PSMD4 – 26S proteasome non-ATPase regulatory subunit 4, Gallus gallus [R4GLK3]

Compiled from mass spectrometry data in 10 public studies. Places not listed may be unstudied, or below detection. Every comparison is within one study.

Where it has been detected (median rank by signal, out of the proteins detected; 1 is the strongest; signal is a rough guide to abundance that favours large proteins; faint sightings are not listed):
midbrain; no. 400 of 5800 (1 study)
chondrogenic micromass culture; no. 600 of 5900 (1 study)
skeletal muscle; no. 330 of 1000 (1 study)
DT40 cells; no. 760 of 5100 (2 studies, 700 to 820)
brain; no. 910 of 6300 (1 study)
liver; no. 780 of 3300 (2 studies, 550 to 1000)
embryonic fibroblasts; no. 710 of 2300 (1 study)
bursa of Fabricius (Gallus gallus with Reticuloendotheliosis virus); no. 1300 of 5600 (1 study)
breast muscle; no. 670 of 1300 (1 study)